== Toxoplasma gondii TGGT1_311090, ubiquitin carboxyl-terminal hydrolase ==

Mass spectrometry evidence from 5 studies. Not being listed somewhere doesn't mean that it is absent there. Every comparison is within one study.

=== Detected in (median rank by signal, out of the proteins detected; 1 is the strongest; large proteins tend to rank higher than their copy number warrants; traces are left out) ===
• tachyzoites [rank 700 of 4400 (3 studies, 490 to 700)]
• cultured cells [rank 560 of 2600 (1 study)]

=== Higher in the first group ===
• Toxoplasma gondii infection vs uninfected [cultured human cells]: quantified only in infected (n=6)